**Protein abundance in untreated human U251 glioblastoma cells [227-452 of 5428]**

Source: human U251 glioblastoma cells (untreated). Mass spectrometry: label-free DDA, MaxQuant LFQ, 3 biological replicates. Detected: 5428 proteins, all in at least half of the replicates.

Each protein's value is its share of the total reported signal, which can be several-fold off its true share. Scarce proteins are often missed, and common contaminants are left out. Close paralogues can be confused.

symbol,description,abundance (%)
HINT1,Adenosine 5'-monophosphoramidase HINT1,0.077
HSPA4,Heat shock 70 kDa protein 4,0.077
PCNA,Proliferating cell nuclear antigen,0.076
CDC42,Cell division control protein 42 homolog,0.076
RPL7,Large ribosomal subunit protein uL30,0.076
VDAC2,Non-selective voltage-gated ion channel VDAC2,0.076
PPP1CB,Serine/threonine-protein phosphatase PP1-beta catalytic subunit,0.075
DDX3X,ATP-dependent RNA helicase DDX3X,0.075
DST,Dystonin,0.075
PSMD1,26S proteasome non-ATPase regulatory subunit 1,0.075
NQO1,NAD(P)H dehydrogenase [quinone] 1,0.074
IPO7,Importin-7,0.074
ILF2,Interleukin enhancer-binding factor 2,0.074
IARS1,"Isoleucine--tRNA ligase, cytoplasmic",0.074
IMPDH2,Inosine-5'-monophosphate dehydrogenase 2,0.074
AKAP12,A-kinase anchor protein 12,0.074
RPL12,Large ribosomal subunit protein uL11,0.073
DDX5,Probable ATP-dependent RNA helicase DDX5,0.073
FH,"Fumarate hydratase, mitochondrial",0.073
COPA,Coatomer subunit alpha,0.073
PHB1,Prohibitin 1,0.073
CKAP5,Cytoskeleton-associated protein 5,0.072
TALDO1,Transaldolase,0.072
PSMD3,26S proteasome non-ATPase regulatory subunit 3,0.072
NIBAN1,Protein Niban 1,0.072
PSMC4,26S proteasome regulatory subunit 6B,0.072
CAPN2,Calpain-2 catalytic subunit,0.072
KPNA2,Importin subunit alpha-1,0.071
ARHGDIA,Rho GDP-dissociation inhibitor 1,0.071
CBR1,Carbonyl reductase [NADPH] 1,0.071
H1-3,Histone H1.3,0.071
CRYAB,Alpha-crystallin B chain,0.07
PARP1,Poly [ADP-ribose] polymerase 1,0.07
RPL5,Large ribosomal subunit protein uL18,0.07
NAMPT,Nicotinamide phosphoribosyltransferase,0.069
CTTN,Src substrate cortactin,0.069
RPS5,Small ribosomal subunit protein uS7,0.069
TXNDC5,Thioredoxin domain-containing protein 5,0.069
PRDX3,"Thioredoxin-dependent peroxide reductase, mitochondrial",0.069
HDLBP,Vigilin,0.069
CTNNB1,Catenin beta-1,0.069
AP2B1,AP-2 complex subunit beta,0.069
EIF3B,Eukaryotic translation initiation factor 3 subunit B,0.068
YWHAG,14-3-3 protein gamma,0.068
AHCY,Adenosylhomocysteinase,0.067
ARPC2,Actin-related protein 2/3 complex subunit 2,0.067
TUFM,"Elongation factor Tu, mitochondrial",0.067
GBE1,"1,4-alpha-glucan-branching enzyme",0.067
ACADVL,"Very long-chain specific acyl-CoA dehydrogenase, mitochondrial",0.066
RPS12,Small ribosomal subunit protein eS12,0.066
GNB1,Guanine nucleotide-binding protein G(I)/G(S)/G(T) subunit beta-1,0.066
RPL15,Large ribosomal subunit protein eL15,0.066
CAV1,Caveolin-1,0.066
B2M,Beta-2-microglobulin,0.066
HUWE1,E3 ubiquitin-protein ligase HUWE1,0.065
ITGB1,Integrin beta-1,0.065
KTN1,Kinectin,0.065
SET,Protein SET,0.064
SEPTIN9,Septin-9,0.064
PSMD11,26S proteasome non-ATPase regulatory subunit 11,0.064
PRDX4,Peroxiredoxin-4,0.064
EIF3C/EIF3CL,Eukaryotic translation initiation factor 3 subunit C,0.064
RPL8,Large ribosomal subunit protein uL2,0.063
DARS1,"Aspartate--tRNA ligase, cytoplasmic",0.063
CAND1,Cullin-associated NEDD8-dissociated protein 1,0.063
CLIC4,Chloride intracellular channel protein 4,0.063
RHOA,Transforming protein RhoA,0.063
RPL9,Large ribosomal subunit protein uL6,0.063
GNAI2,Guanine nucleotide-binding protein G(i) subunit alpha-2,0.062
RPL26,Large ribosomal subunit protein uL24,0.062
RBBP7,Histone-binding protein RBBP7,0.062
TPM4,Tropomyosin alpha-4 chain,0.062
TUBB2B,Tubulin beta-2B chain,0.062
RPS18,Small ribosomal subunit protein uS13,0.062
ALCAM,CD166 antigen,0.061
IMMT,MICOS complex subunit MIC60,0.061
HMGB1,High mobility group protein B1,0.061
GART,Trifunctional purine biosynthetic protein adenosine-3,0.061
DSTN,Destrin,0.061
SF3B3,Splicing factor 3B subunit 3,0.061
RPL23A,Large ribosomal subunit protein uL23,0.06
UBR4,E3 ubiquitin-protein ligase UBR4,0.06
RPS9,Small ribosomal subunit protein uS4,0.059
PDCD6IP,Programmed cell death 6-interacting protein,0.059
H1-5,Histone H1.5,0.059
EIF2S3/EIF2S3B,Eukaryotic translation initiation factor 2 subunit 3,0.059
MYO1C,Unconventional myosin-Ic,0.059
RPL7A,Large ribosomal subunit protein eL8,0.059
PTGES3,Prostaglandin E synthase 3,0.059
CAPZA2,F-actin-capping protein subunit alpha-2,0.058
EHD2,EH domain-containing protein 2,0.058
OCIAD2,OCIA domain-containing protein 2,0.058
ACTR2,Actin-related protein 2,0.058
CORO1C,Coronin-1C,0.058
UTRN,Utrophin,0.058
DDB1,DNA damage-binding protein 1,0.058
LARS1,"Leucine--tRNA ligase, cytoplasmic",0.057
PSMD13,26S proteasome non-ATPase regulatory subunit 13,0.057
LMNB2,Lamin-B2,0.057
ARF4,ADP-ribosylation factor 4,0.057
RAB1B,Ras-related protein Rab-1B,0.057
YBX1,Y-box-binding protein 1,0.057
SERBP1,SERPINE1 mRNA-binding protein 1,0.056
CSTB,Cystatin-B,0.056
GCN1,Stalled ribosome sensor GCN1,0.056
RPS11,Small ribosomal subunit protein uS17,0.056
NUDC,Nuclear migration protein nudC,0.055
PLOD2,"Procollagen-lysine,2-oxoglutarate 5-dioxygenase 2",0.055
RPS14,Small ribosomal subunit protein uS11,0.055
PSMA7,Proteasome subunit alpha type-7,0.055
SRI,Sorcin,0.055
KHSRP,Far upstream element-binding protein 2,0.055
RRBP1,Ribosome-binding protein 1,0.054
RPS20,Small ribosomal subunit protein uS10,0.054
COPB2,Coatomer subunit beta',0.054
ST13/ST13P5,Hsc70-interacting protein,0.054
RPL17,Large ribosomal subunit protein uL22,0.054
ALDH18A1,Delta-1-pyrroline-5-carboxylate synthase,0.054
RDX,Radixin,0.054
RUVBL1,RuvB-like 1,0.054
A0A1W2PNV4,Actin-related protein 2/3 complex subunit 1A,0.054
IGF2R,Cation-independent mannose-6-phosphate receptor,0.054
DDX1,ATP-dependent RNA helicase DDX1,0.054
PCBP1,Poly(rC)-binding protein 1,0.053
H2AZ2/H2AZ1,Histone H2A.V,0.053
EEA1,Early endosome antigen 1,0.053
COPB1,Coatomer subunit beta,0.053
THY1,Thy-1 membrane glycoprotein,0.053
TUBB6,Tubulin beta-6 chain,0.052
CTSB,Cathepsin B,0.052
GLO1,Lactoylglutathione lyase,0.052
RPL11,Large ribosomal subunit protein uL5,0.052
RAB7A,Ras-related protein Rab-7a,0.052
GSTK1,Glutathione S-transferase kappa 1,0.052
KIF5B,Kinesin-1 heavy chain,0.052
PFKL,"ATP-dependent 6-phosphofructokinase, liver type",0.052
ENO2,Gamma-enolase,0.052
NIBAN2,Protein Niban 2,0.052
MVP,Major vault protein,0.052
RPL19,Large ribosomal subunit protein eL19,0.051
BCAP31,B-cell receptor-associated protein 31,0.051
RPS21,Small ribosomal subunit protein eS21,0.051
PSMC2,26S proteasome regulatory subunit 7,0.051
PSMC1,26S proteasome regulatory subunit 4,0.051
GGH,Gamma-glutamyl hydrolase,0.05
QARS1,Glutamine--tRNA ligase,0.05
GSTO1,Glutathione S-transferase omega-1,0.05
PSMD6,26S proteasome non-ATPase regulatory subunit 6,0.05
EIF4H,Eukaryotic translation initiation factor 4H,0.05
NASP,Nuclear autoantigenic sperm protein,0.05
PSMA5,Proteasome subunit alpha type-5,0.05
DDOST,Dolichyl-diphosphooligosaccharide--protein glycosyltransferase 48 kDa subunit,0.05
CAD,Multifunctional protein CAD,0.05
USP14,Ubiquitin carboxyl-terminal hydrolase 14,0.05
HADHA,"Trifunctional enzyme subunit alpha, mitochondrial",0.049
PGM1,Phosphoglucomutase-1,0.049
UBA6,Ubiquitin-like modifier-activating enzyme 6,0.049
SEPTIN2,Septin-2,0.049
HEXB,Beta-hexosaminidase subunit beta,0.049
PSMC5,26S proteasome regulatory subunit 8,0.049
G3BP1,Ras GTPase-activating protein-binding protein 1,0.049
HNRNPF,Heterogeneous nuclear ribonucleoprotein F,0.049
NUMA1,Nuclear mitotic apparatus protein 1,0.049
RARS1,"Arginine--tRNA ligase, cytoplasmic",0.049
GLRX3,Glutaredoxin-3,0.049
ATP6V1A,V-type proton ATPase catalytic subunit A,0.048
PSMA1,Proteasome subunit alpha type-1,0.048
PRKAR1A,cAMP-dependent protein kinase type I-alpha regulatory subunit,0.048
MTPN,Myotrophin,0.048
MCM3,DNA replication licensing factor MCM3,0.048
RNH1,Ribonuclease inhibitor,0.048
PA2G4,Proliferation-associated protein 2G4,0.048
SHMT2,"Serine hydroxymethyltransferase, mitochondrial",0.048
SRSF1,Serine/arginine-rich splicing factor 1,0.048
RPL31,Large ribosomal subunit protein eL31,0.048
SSB,Lupus La protein,0.048
PCMT1,Protein-L-isoaspartate(D-aspartate) O-methyltransferase,0.047
USP9X,Ubiquitin carboxyl-terminal hydrolase 9X,0.047
NAP1L1,Nucleosome assembly protein 1-like 1,0.047
EHD4,EH domain-containing protein 4,0.047
RPL14,Large ribosomal subunit protein eL14,0.047
PRMT1,Protein arginine N-methyltransferase 1,0.047
RAD23B,UV excision repair protein RAD23 homolog B,0.047
PHB2,Prohibitin-2,0.047
EIF3L,Eukaryotic translation initiation factor 3 subunit L,0.047
GDI1,Rab GDP dissociation inhibitor alpha,0.046
EIF2S1,Eukaryotic translation initiation factor 2 subunit 1,0.046
STRAP,Serine-threonine kinase receptor-associated protein,0.046
TNPO1,Transportin-1,0.046
NAPA,Alpha-soluble NSF attachment protein,0.046
CUL4B,Cullin-4B,0.046
GARS1,Glycine--tRNA ligase,0.046
YARS1,"Tyrosine--tRNA ligase, cytoplasmic",0.046
MACROH2A1,Core histone macro-H2A.1,0.046
RAB11A,Ras-related protein Rab-11A,0.045
CTPS1,CTP synthase 1,0.045
EIF3G,Eukaryotic translation initiation factor 3 subunit G,0.045
EIF3F,Eukaryotic translation initiation factor 3 subunit F,0.045
RPS15A,Small ribosomal subunit protein uS8,0.045
EPHX1,Epoxide hydrolase 1,0.045
COPG1,Coatomer subunit gamma-1,0.045
DLD,"Dihydrolipoyl dehydrogenase, mitochondrial",0.045
ACO2,"Aconitate hydratase, mitochondrial",0.045
RPL23,Large ribosomal subunit protein uL14,0.045
IDH3A,"Isocitrate dehydrogenase [NAD] subunit alpha, mitochondrial",0.044
EIF5B,Eukaryotic translation initiation factor 5B,0.044
COTL1,Coactosin-like protein,0.044
DHX15,ATP-dependent RNA helicase DHX15,0.044
PLOD1,"Procollagen-lysine,2-oxoglutarate 5-dioxygenase 1",0.044
CYB5R3,NADH-cytochrome b5 reductase 3,0.044
HNRNPA0,Heterogeneous nuclear ribonucleoprotein A0,0.044
RPS8,Small ribosomal subunit protein eS8,0.044
MAP1A,Microtubule-associated protein 1A,0.044
RPL18,Large ribosomal subunit protein eL18,0.044
CACYBP,Calcyclin-binding protein,0.044
TPM1,Tropomyosin alpha-1 chain,0.044
BSG,Basigin,0.044
CAPRIN1,Caprin-1,0.044
SYNM,Synemin,0.043
DUT,"Deoxyuridine 5'-triphosphate nucleotidohydrolase, mitochondrial",0.043
RPL27A,Large ribosomal subunit protein uL15,0.043
SSBP1,"Single-stranded DNA-binding protein, mitochondrial",0.043
LAP3,Cytosol aminopeptidase,0.043
ATP1B3,Sodium/potassium-transporting ATPase subunit beta-3,0.043
RPS25,Small ribosomal subunit protein eS25,0.043
UQCRC1,"Cytochrome b-c1 complex subunit 1, mitochondrial",0.043